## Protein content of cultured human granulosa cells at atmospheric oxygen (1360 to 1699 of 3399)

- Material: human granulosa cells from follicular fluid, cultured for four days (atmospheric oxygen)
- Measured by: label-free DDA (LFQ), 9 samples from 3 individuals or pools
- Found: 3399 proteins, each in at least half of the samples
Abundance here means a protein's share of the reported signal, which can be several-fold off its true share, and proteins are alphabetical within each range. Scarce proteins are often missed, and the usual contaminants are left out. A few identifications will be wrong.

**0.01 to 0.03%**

| Gene | Name |
| --- | --- |
| ABCC3 | ATP-binding cassette sub-family C member 3 |
| ABCE1 | ATP-binding cassette sub-family E member 1 |
| ABHD10 | Palmitoyl-protein thioesterase ABHD10, mitochondrial |
| ABHD14B | Putative protein-lysine deacylase ABHD14B |
| ACACA | Acetyl-CoA carboxylase 1 |
| ACOT9 | Acyl-coenzyme A thioesterase 9, mitochondrial |
| ACOX3 | Peroxisomal acyl-coenzyme A oxidase 3 |
| AFG3L2 | Mitochondrial inner membrane m-AAA protease component AFG3L2 |
| AHCYL1/AHCYL2 | S-adenosylhomocysteine hydrolase-like protein 1 |
| ALAD | Delta-aminolevulinic acid dehydratase |
| ANP32E | Acidic leucine-rich nuclear phosphoprotein 32 family member E |
| ANTXR1 | Anthrax toxin receptor 1 |
| AP2A2 | AP-2 complex subunit alpha-2 |
| APP | Amyloid-beta precursor protein |
| ARFIP1 | Arfaptin-1 |
| ARPC5L | Actin-related protein 2/3 complex subunit 5-like protein |
| ARSA | Arylsulfatase A |
| ARSB | Arylsulfatase B |
| ASPH | Aspartyl/asparaginyl beta-hydroxylase |
| ATG3 | Ubiquitin-like-conjugating enzyme ATG3 |
| ATG7 | Ubiquitin-like modifier-activating enzyme ATG7 |
| ATL2 | Atlastin-2 |
| ATOX1 | Copper transport protein ATOX1 |
| ATP1B1 | Sodium/potassium-transporting ATPase subunit beta-1 |
| ATP2C1 | Calcium-transporting ATPase type 2C member 1 |
| ATP6V1G1 | V-type proton ATPase subunit G 1 |
| B3GAT3 | Galactosylgalactosylxylosylprotein 3-beta-glucuronosyltransferase 3 |
| BAZ1B | Tyrosine-protein kinase BAZ1B |
| BCCIP | BRCA2 and CDKN1A-interacting protein |
| BST2 | Bone marrow stromal antigen 2 |
| BTF3 | Transcription factor BTF3 |
| BUB3 | Mitotic checkpoint protein BUB3 |
| C2CD2 | C2 domain-containing protein 2 |
| CARS1 | Cysteine--tRNA ligase, cytoplasmic |
| CARS2 | Probable cysteine--tRNA ligase, mitochondrial |
| CAV1 | Caveolin-1 |
| CD151 | CD151 antigen |
| CDH2 | Cadherin-2 |
| CHID1 | Chitinase domain-containing protein 1 |
| CIRBP | Cold-inducible RNA-binding protein |
| CLPX | ATP-dependent clpX-like chaperone, mitochondrial |
| CLTB | Clathrin light chain B |
| CLU | Clusterin |
| CNN2 | Calponin-2 |
| CNPY3 | Protein canopy homolog 3 |
| CNPY4 | Protein canopy homolog 4 |
| COA3 | Cytochrome c oxidase assembly factor 3 homolog, mitochondrial |
| COL6A1 | Collagen alpha-1(VI) chain |
| COPS4 | COP9 signalosome complex subunit 4 |
| COQ5 | 2-methoxy-6-polyprenyl-1,4-benzoquinol methylase, mitochondrial |
| COX6B1 | Cytochrome c oxidase subunit 6B1 |
| CPM | Carboxypeptidase M |
| CPPED1 | Serine/threonine-protein phosphatase CPPED1 |
| CPSF6 | Cleavage and polyadenylation specificity factor subunit 6 |
| CRAT | Carnitine O-acetyltransferase |
| CRNN | Cornulin |
| CRYZ | Quinone oxidoreductase |
| CSNK2A2 | Casein kinase II subunit alpha' |
| CUL2 | Cullin-2 |
| CYFIP1 | Cytoplasmic FMR1-interacting protein 1 |
| CYRIB | CYFIP-related Rac1 interactor B |
| DAG1 | Dystroglycan 1 |
| DBT | Lipoamide acyltransferase component of branched-chain alpha-keto acid dehydrogenase complex, mitochondrial |
| DCLK1 | Serine/threonine-protein kinase DCLK1 |
| DCXR | L-xylulose reductase |
| DDX19A/DDX19B | ATP-dependent RNA helicase DDX19A |
| DDX21 | Nucleolar RNA helicase 2 |
| DDX27 | Probable ATP-dependent RNA helicase DDX27 |
| DEFA3/DEFA1 | Neutrophil defensin 3 |
| DHRS7 | Dehydrogenase/reductase SDR family member 7 |
| DHTKD1 | 2-oxoadipate dehydrogenase complex component E1 |
| DNAJA2 | DnaJ homolog subfamily A member 2 |
| DNAJB1 | DnaJ homolog subfamily B member 1 |
| DOCK5 | Dedicator of cytokinesis protein 5 |
| DOCK7 | Dedicator of cytokinesis protein 7 |
| DPYSL2 | Dihydropyrimidinase-related protein 2 |
| DST | Dystonin |
| DUT | Deoxyuridine 5'-triphosphate nucleotidohydrolase, mitochondrial |
| DYNC1I2 | Cytoplasmic dynein 1 intermediate chain 2 |
| DYNLRB1 | Dynein light chain roadblock-type 1 |
| EIF2A | Eukaryotic translation initiation factor 2A |
| EIF3L | Eukaryotic translation initiation factor 3 subunit L |
| EIF5B | Eukaryotic translation initiation factor 5B |
| EMC1 | ER membrane protein complex subunit 1 |
| ETFDH | Electron transfer flavoprotein-ubiquinone oxidoreductase, mitochondrial |
| FABP3 | Fatty acid-binding protein, heart |
| FABP5 | Fatty acid-binding protein 5 |
| FADS1 | Acyl-CoA (8-3)-desaturase |
| FAM120A | Constitutive coactivator of PPAR-gamma-like protein 1 |
| FBP1 | Fructose-1,6-bisphosphatase 1 |
| FIS1 | Mitochondrial fission 1 protein |
| FKBP5 | Peptidyl-prolyl cis-trans isomerase FKBP5 |
| FN1 | Fibronectin |
| FXN | Frataxin, mitochondrial |
| FXR1 | RNA-binding protein FXR1 |
| GALC | Galactocerebrosidase |
| GART | Trifunctional purine biosynthetic protein adenosine-3 |
| GBP2 | Guanylate-binding protein 2 |
| GCSH | Glycine cleavage system H protein, mitochondrial |
| GET3 | ATPase GET3 |
| GFPT1 | Glutamine--fructose-6-phosphate aminotransferase [isomerizing] 1 |
| GGCT | Gamma-glutamylcyclotransferase |
| GLRX | Glutaredoxin-1 |
| GMFB | Glia maturation factor beta |
| GNA13 | Guanine nucleotide-binding protein subunit alpha-13 |
| GNAI3 | Guanine nucleotide-binding protein G(i) subunit alpha-3 |
| GOSR1 | Golgi SNAP receptor complex member 1 |
| GPD2 | Glycerol-3-phosphate dehydrogenase, mitochondrial |
| GSTM2 | Glutathione S-transferase Mu 2 |
| GTF2I | General transcription factor II-I |
| H0YC42 | Tumor protein D52 |
| H1-10 | Histone H1.10 |
| H6PD | GDH/6PGL endoplasmic bifunctional protein |
| HDHD3 | Haloacid dehalogenase-like hydrolase domain-containing protein 3 |
| HEXA | Beta-hexosaminidase subunit alpha |
| HLA-DRA | HLA class II histocompatibility antigen, DR alpha chain |
| HLA-DRB1 | HLA class II histocompatibility antigen, DRB1 beta chain |
| HMGB2 | High mobility group protein B2 |
| HNRNPF | Heterogeneous nuclear ribonucleoprotein F |
| HNRNPUL1 | Heterogeneous nuclear ribonucleoprotein U-like protein 1 |
| HSD17B11 | Estradiol 17-beta-dehydrogenase 11 |
| HSDL1 | Inactive hydroxysteroid dehydrogenase-like protein 1 |
| HSPA13 | Heat shock 70 kDa protein 13 |
| HTATIP2 | Protein HTATIP2 |
| IDE | Insulin-degrading enzyme |
| IL1RN | Interleukin-1 receptor antagonist protein |
| ILVBL | 2-hydroxyacyl-CoA lyase 2 |
| IPO4 | Importin-4 |
| IPO7 | Importin-7 |
| IRGQ | Immunity-related GTPase family Q protein |
| ITGA1 | Integrin alpha-1 |
| ITPR2 | Inositol 1,4,5-trisphosphate-gated calcium channel ITPR2 |
| JAGN1 | Protein jagunal homolog 1 |
| JCAD | Junctional cadherin 5-associated protein |
| KLC1 | Kinesin light chain 1 |
| KPNA4 | Importin subunit alpha-3 |
| LCP1 | Plastin-2 |
| LDAH | Lipid droplet-associated hydrolase |
| LGALS3 | Galectin-3 |
| LHCGR | Lutropin-choriogonadotropic hormone receptor |
| LIPA | Lysosomal acid lipase/cholesteryl ester hydrolase |
| LIPE | Hormone-sensitive lipase |
| LRRFIP1 | Leucine-rich repeat flightless-interacting protein 1 |
| LYRM7 | Complex III assembly factor LYRM7 |
| M6PR | Cation-dependent mannose-6-phosphate receptor |
| MAGED2 | Melanoma-associated antigen D2 |
| MAP1A | Microtubule-associated protein 1A |
| MAP2K1 | Dual specificity mitogen-activated protein kinase kinase 1 |
| MAP2K2 | Dual specificity mitogen-activated protein kinase kinase 2 |
| ME1 | NADP-dependent malic enzyme |
| MMUT | Methylmalonyl-CoA mutase, mitochondrial |
| MRPL57 | Large ribosomal subunit protein mL63 |
| MRPS14 | Small ribosomal subunit protein uS14m |
| MRPS22 | Small ribosomal subunit protein mS22 |
| MRPS27 | Small ribosomal subunit protein mS27 |
| MRPS31 | Small ribosomal subunit protein mS31 |
| MSI2 | RNA-binding protein Musashi homolog 2 |
| MTX1 | Metaxin-1 |
| MYOF | Myoferlin |
| NAA15 | N-alpha-acetyltransferase 15, NatA auxiliary subunit |
| NADK2 | NAD kinase 2, mitochondrial |
| NAGK | N-acetyl-D-glucosamine kinase |
| NAT10 | RNA cytidine acetyltransferase |
| NDUFA2 | NADH dehydrogenase [ubiquinone] 1 alpha subcomplex subunit 2 |
| NDUFAF4 | NADH dehydrogenase [ubiquinone] 1 alpha subcomplex assembly factor 4 |
| NDUFB1 | NADH dehydrogenase [ubiquinone] 1 beta subcomplex subunit 1 |
| NDUFB4 | NADH dehydrogenase [ubiquinone] 1 beta subcomplex subunit 4 |
| NDUFS5 | NADH dehydrogenase [ubiquinone] iron-sulfur protein 5 |
| NECTIN2 | Nectin-2 |
| NFS1 | Cysteine desulfurase |
| NHERF1 | Na(+)/H(+) exchange regulatory cofactor NHE-RF1 |
| NOC2L | Nucleolar complex protein 2 homolog |
| NOLC1 | Nucleolar and coiled-body phosphoprotein 1 |
| NOP58 | Nucleolar protein 58 |
| NPC2 | NPC intracellular cholesterol transporter 2 |
| NRAS | GTPase NRas |
| NUP93 | Nuclear pore complex protein Nup93 |
| OPA1 | Dynamin-like GTPase OPA1, mitochondrial |
| OXA1L | Mitochondrial inner membrane protein OXA1L |
| P3H4 | Endoplasmic reticulum protein SC65 |
| PAFAH1B3 | Platelet-activating factor acetylhydrolase IB subunit alpha1 |
| PCNA | Proliferating cell nuclear antigen |
| PDAP1 | 28 kDa heat- and acid-stable phosphoprotein |
| PDHX | Pyruvate dehydrogenase protein X component, mitochondrial |
| PEPD | Xaa-Pro dipeptidase |
| PEX19 | Peroxisomal biogenesis factor 19 |
| PGAM5 | Serine/threonine-protein phosphatase PGAM5, mitochondrial |
| PIGS | GPI-anchor transamidase component PIGS |
| PITPNA | Phosphatidylinositol transfer protein alpha isoform |
| PLGRKT | Plasminogen receptor (KT) |
| POFUT2 | GDP-fucose protein O-fucosyltransferase 2 |
| POLR2C | DNA-directed RNA polymerase II subunit RPB3 |
| PPID | Peptidyl-prolyl cis-trans isomerase D |
| PPP1CB | Serine/threonine-protein phosphatase PP1-beta catalytic subunit |
| PPP2CA | Serine/threonine-protein phosphatase 2A catalytic subunit alpha isoform |
| PREB | Guanine nucleotide-exchange factor SEC12 |
| PRMT5 | Protein arginine N-methyltransferase 5 |
| PRPF19 | Pre-mRNA-processing factor 19 |
| PSMB7 | Proteasome subunit beta type-7 |
| PSMD5 | 26S proteasome non-ATPase regulatory subunit 5 |
| PSME3 | Proteasome activator complex subunit 3 |
| PTRH2 | Peptidyl-tRNA hydrolase 2, mitochondrial |
| PTRHD1 | Putative peptidyl-tRNA hydrolase PTRHD1 |
| PYCR2 | Pyrroline-5-carboxylate reductase 2 |
| RAB35 | Ras-related protein Rab-35 |
| RALY | RNA-binding protein Raly |
| RANBP2 | E3 SUMO-protein ligase RanBP2 |
| RBBP7 | Histone-binding protein RBBP7 |
| RBM25 | RNA-binding protein 25 |
| RETREG3 | Reticulophagy regulator 3 |
| RETSAT | All-trans-retinol 13,14-reductase |
| RHOT2 | Mitochondrial Rho GTPase 2 |
| RO60 | RNA-binding protein RO60 |
| RPA3 | Replication protein A 14 kDa subunit |
| RPL22L1 | Ribosomal protein eL22-like |
| RPRD1A | Regulation of nuclear pre-mRNA domain-containing protein 1A |
| RPS15 | Small ribosomal subunit protein uS19 |
| RRAS2 | Ras-related protein R-Ras2 |
| RSL1D1 | Ribosomal L1 domain-containing protein 1 |
| RUSF1 | RUS family member 1 |
| SACM1L | Phosphatidylinositol-3-phosphatase SAC1 |
| SAFB | Scaffold attachment factor B1 |
| SAMHD1 | Deoxynucleoside triphosphate triphosphohydrolase SAMHD1 |
| SAR1B | Small COPII coat GTPase SAR1B |
| SCD5 | Stearoyl-CoA desaturase 5 |
| SCPEP1 | Retinoid-inducible serine carboxypeptidase |
| SCRIB | Protein scribble homolog |
| SDCBP | Syntenin-1 |
| SEC11A | Signal peptidase complex catalytic subunit SEC11A |
| SEC16A | Protein transport protein Sec16A |
| SEC62 | Translocation protein SEC62 |
| SEL1L | Protein sel-1 homolog 1 |
| SEPTIN11 | Septin-11 |
| SERPINB6 | Serpin B6 |
| SH3BGRL | Adapter SH3BGRL |
| SH3GL1 | Endophilin-A2 |
| SLC12A2 | Solute carrier family 12 member 2 |
| SLC30A1 | Proton-coupled zinc antiporter SLC30A1 |
| SLC30A9 | Proton-coupled zinc antiporter SLC30A9, mitochondrial |
| SMPD1 | Sphingomyelin phosphodiesterase |
| SMS | Spermine synthase |
| SNAPIN | SNARE-associated protein Snapin |
| SNRNP70 | U1 small nuclear ribonucleoprotein 70 kDa |
| SNX1 | Sorting nexin-1 |
| SOAT1 | Sterol O-acyltransferase 1 |
| SPPL2A | Signal peptide peptidase-like 2A |
| SRP68 | Signal recognition particle subunit SRP68 |
| STAT3 | Signal transducer and activator of transcription 3 |
| SYNE2 | Nesprin-2 |
| SYNJ2BP | Synaptojanin-2-binding protein |
| TACO1 | Translational activator of cytochrome c oxidase 1 |
| TAP2 | Antigen peptide transporter 2 |
| TBRG4 | FAST kinase domain-containing protein 4 |
| TES | Testin |
| TFAM | Transcription factor A, mitochondrial |
| TGFBR3 | Transforming growth factor beta receptor type 3 |
| TGOLN2 | Trans-Golgi network integral membrane protein 2 |
| THRAP3 | Thyroid hormone receptor-associated protein 3 |
| TMEM126A | Transmembrane protein 126A |
| TMEM214 | Transmembrane protein 214 |
| TMOD3 | Tropomodulin-3 |
| TMX2 | Thioredoxin-related transmembrane protein 2 |
| TMX3 | Protein disulfide-isomerase TMX3 |
| TMX4 | Thioredoxin-related transmembrane protein 4 |
| TNPO1 | Transportin-1 |
| TOLLIP | Toll-interacting protein |
| TOMM7 | Mitochondrial import receptor subunit TOM7 homolog |
| TOR1AIP1 | Torsin-1A-interacting protein 1 |
| TP53I3 | Quinone oxidoreductase PIG3 |
| TPP2 | Tripeptidyl-peptidase 2 |
| TRIM25 | E3 ubiquitin/ISG15 ligase TRIM25 |
| TSPO | Translocator protein |
| TWF1 | Twinfilin-1 |
| U2AF1 | Splicing factor U2AF 35 kDa subunit |
| UBQLN1 | Ubiquilin-1 |
| UBXN1 | UBX domain-containing protein 1 |
| UFL1 | E3 UFM1-protein ligase 1 |
| USP14 | Ubiquitin carboxyl-terminal hydrolase 14 |
| VCAM1 | Vascular cell adhesion protein 1 |
| VPS4A | Vacuolar protein sorting-associated protein 4A |
| YIPF5 | Protein YIPF5 |
| YRDC | Threonylcarbamoyl-AMP synthase |
| ZC3HAV1 | Zinc finger CCCH-type antiviral protein 1 |

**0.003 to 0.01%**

| Gene name | Name |
| --- | --- |
| ACBD5 | Acyl-CoA-binding domain-containing protein 5 |
| ADSL | Adenylosuccinate lyase |
| AIMP2 | Aminoacyl tRNA synthase complex-interacting multifunctional protein 2 |
| AIP | AH receptor-interacting protein |
| ARHGAP17 | Rho GTPase-activating protein 17 |
| ASS1 | Argininosuccinate synthase |
| ATAD1 | Outer mitochondrial transmembrane helix translocase |
| ATP13A1 | Endoplasmic reticulum transmembrane helix translocase |
| ATP6AP2 | Renin receptor |
| BCLAF1 | Bcl-2-associated transcription factor 1 |
| COPS5 | COP9 signalosome complex subunit 5 |
| COPZ1 | Coatomer subunit zeta-1 |
| CSGALNACT1 | Chondroitin sulfate N-acetylgalactosaminyltransferase 1 |
| CZIB | CXXC motif containing zinc binding protein |
| ECI1 | Enoyl-CoA delta isomerase 1, mitochondrial |
| EIF4B | Eukaryotic translation initiation factor 4B |
| EPB41L1 | Band 4.1-like protein 1 |
| EXOC3 | Exocyst complex component 3 |
| FARSA | Phenylalanine--tRNA ligase alpha subunit |
| FHL2 | Four and a half LIM domains protein 2 |
| FRYL | Protein furry homolog-like |
| GCLC | Glutamate--cysteine ligase catalytic subunit |
| GOLGA2 | Golgin subfamily A member 2 |
| GOLIM4 | Golgi integral membrane protein 4 |
| GOLM2 | Protein GOLM2 |
| GOSR2 | Golgi SNAP receptor complex member 2 |
| GPC1 | Glypican-1 |
| GPX7 | Glutathione peroxidase 7 |
| HIGD1A | HIG1 domain family member 1A, mitochondrial |
| HPCAL1/HPCA | Hippocalcin-like protein 1 |
| HSD11B2 | 11-beta-hydroxysteroid dehydrogenase type 2 |
| ISOC2 | Isochorismatase domain-containing protein 2 |
| JPT1 | Jupiter microtubule associated homolog 1 |
| LNPK | Endoplasmic reticulum junction formation protein lunapark |
| MAVS | Mitochondrial antiviral-signaling protein |
| MIA3 | Transport and Golgi organization protein 1 homolog |
| MYG1 | MYG1 exonuclease |
| MYO6 | Unconventional myosin-VI |
| NDUFA12 | NADH dehydrogenase [ubiquinone] 1 alpha subcomplex subunit 12 |
| NDUFS6 | NADH dehydrogenase [ubiquinone] iron-sulfur protein 6, mitochondrial |
| NUCKS1 | Nuclear ubiquitous casein and cyclin-dependent kinase substrate 1 |
| NUP133 | Nuclear pore complex protein Nup133 |
| PSMB10 | Proteasome subunit beta type-10 |
| PTGR1 | Prostaglandin reductase 1 |
| PTPA | Serine/threonine-protein phosphatase 2A activator |
| RAB8B | Ras-related protein Rab-8B |
| SDF2 | Stromal cell-derived factor 2 |
| SEC24D | Protein transport protein Sec24D |
| SMAP | Small acidic protein |
| SNRPA | U1 small nuclear ribonucleoprotein A |
| SNX6 | Sorting nexin-6 |
| TBC1D4 | TBC1 domain family member 4 |
| TBCB | Tubulin-folding cofactor B |
| TMEM41A | Transmembrane protein 41A |
| TOP2B | DNA topoisomerase 2-beta |
| TRUB1 | Pseudouridylate synthase TRUB1 |
| UMPS | Uridine 5'-monophosphate synthase |